== Mus musculus Slc25a30 (Kidney mitochondrial carrier protein 1) ==

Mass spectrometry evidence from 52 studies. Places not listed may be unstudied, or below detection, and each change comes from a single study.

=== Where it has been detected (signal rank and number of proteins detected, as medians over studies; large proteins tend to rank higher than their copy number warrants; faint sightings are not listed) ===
• hepatoma cells — no. 1200 of 8600 (1 study)
• ovary — no. 2300 of 5900 (1 study)
• granulosa cells — no. 1900 of 3200 (1 study)
• Y1 cells — no. 2300 of 3400 (1 study)
• kidney tubules — no. 3200 of 6100 (2 studies, 3100 to 3400)
• kidney — no. 3700 of 7400 (7 studies, 2900 to 7200)
• pancreatic cancer organoids — no. 3200 of 5100 (1 study)
• lung adenocarcinoma cells — no. 3700 of 5500 (1 study)
• ML-1 cells — no. 4100 of 7000 (1 study)
• Hepa 1-6 cells — no. 4500 of 7800 (1 study)
• embryonic stem cells — no. 3900 of 5700 (1 study)
• testis — no. 4800 of 8400 (3 studies, 4000 to 7000)
• NSC-34 cells — no. 4200 of 6300 (1 study)
• peritoneal macrophages — no. 4500 of 6800 (1 study)
• C2C12 cells — no. 4200 of 6100 (2 studies, 3400 to 5000)
• embryonic fibroblasts — no. 4500 of 6900 (3 studies, 4000 to 5700)
• IMG microglial cells — no. 4900 of 7800 (2 studies, 4900 to 5000)
• NIH-3T3 cells — no. 4700 of 6800 (1 study)
• CD8+ T cells — no. 5200 of 7800 (2 studies, 4900 to 5400)
• cultured microglia — no. 4900 of 7000 (1 study)
• BV-2 cells — no. 5400 of 8100 (1 study)

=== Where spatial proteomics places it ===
• mitochondrion — liver

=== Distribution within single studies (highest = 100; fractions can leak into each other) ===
• fractions of 4T1 cells: blebbisomes 100, motile vesicles 86, 2800 g pellet 17, large extracellular vesicles 4

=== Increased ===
• MYCi361 vs untreated, both activated — primary B cells from mouse lymph nodes — 1.6-fold (n=3)
• LPS plus dexamethasone vs LPS alone (24 h) — bone marrow-derived macrophages differentiated in vitro with M-CSF from C57BL/6J mice — 1.7-fold (n=4)
• CD3/CD28 activation for 24 h vs non-stimulated, empty vector — primary CD4+ T cells from mice transduced with an empty vector — 4.1-fold (n=4)
• CD3/CD28 activation for 48 h vs non-stimulated, empty vector — primary CD4+ T cells from mice transduced with an empty vector — 7.4-fold (n=4)
• CYLD-deficient vs wild-type, day 4 of reprogramming — mouse embryonic fibroblasts and early iPSC colonies during reprogramming with Yamanaka factors — 1.6-fold (n=3)
• day 3 vs day 0 of reprogramming, CYLD-deficient — mouse embryonic fibroblasts and early iPSC colonies during reprogramming with Yamanaka factors — 2-fold (n=3)
• CDAHFD vs regular chow — liver of mice — 1.8-fold (n=6)
• liver-specific Lonp1 knockout vs wild type — liver of mice — 1.7-fold (n=3)
• treadmill exercise training vs sedentary, both on a high-fat diet — liver of mice — 1.5-fold (n=8)
• 450 mOsm/l medium vs 350 mOsm/l control, both at 37 °C — quiescent primary lung fibroblasts from mice, grown to confluence in culture — 1.4-fold (n=2)
• tirapazamine-resistant subline (kept in 5 µM tirapazamine) vs parental line — mouse MH22a hepatoma cells — 1.4-fold (n=3)
• cerulein-induced acute pancreatitis vs sham — pancreas of mice — 1.8-fold (n=6)
• NHWD870 (4 mg/kg, 3 weeks) vs untreated — testis of six-week-old male C57 mice — 1.7-fold (n=3)

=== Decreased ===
• Cmtr1 conditional knockout vs control — naive CD4 T cells from mouse lymph nodes, FACS sorted and activated for 20 h on plate-bound anti-CD3 and anti-CD28 — 1.4-fold (n=4)
• FOXK1 overexpression vs empty vector, both activated with CD3/CD28 for 48 h — primary CD4+ T cells from mice transduced with a Foxk1 vector vs primary CD4+ T cells from mice transduced with an empty vector — 1.8-fold (n=4)
• Usp30 knockout vs wild type, IL-2 maintained — in vitro activated cytotoxic T lymphocytes from mouse, maintained in IL-2 — 3.6-fold (n=4)
• Usp30 knockout vs wild type, both restimulated with anti-CD3 for 4.5 h — in vitro activated cytotoxic T lymphocytes from mouse, maintained in IL-2 — 2.3-fold (n=4)
• Usp30 knockout vs wild type, both restimulated with anti-CD3 for 4.5 h plus cycloheximide — in vitro activated cytotoxic T lymphocytes from mouse, maintained in IL-2 — 4-fold (n=4)
• cycloheximide vs none, during 4.5 h anti-CD3 restimulation, wild type — in vitro activated cytotoxic T lymphocytes from mouse, maintained in IL-2 — 1.6-fold (n=4)
• CGI-58 ASO vs control ASO, both on CDAHFD — liver of mice fed a choline-deficient, L-amino acid-defined, high-fat diet — 1.5-fold (n=6)
• hepatocyte Tsc1 knockout with RagA GTP vs wild type — livers of adult female mice after 24 h fasting — 1.5-fold (n=4)
• ERK inhibitor (24 h) vs DMSO — primary myoblasts isolated from mouse gastrocnemius muscle and expanded in culture — quantified only in DMSO control (n=3)

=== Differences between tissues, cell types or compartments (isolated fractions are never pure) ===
• MoVes vs large EVs — extracellular vesicles from mouse 4T1 breast cancer cells — 18-fold higher (n=3)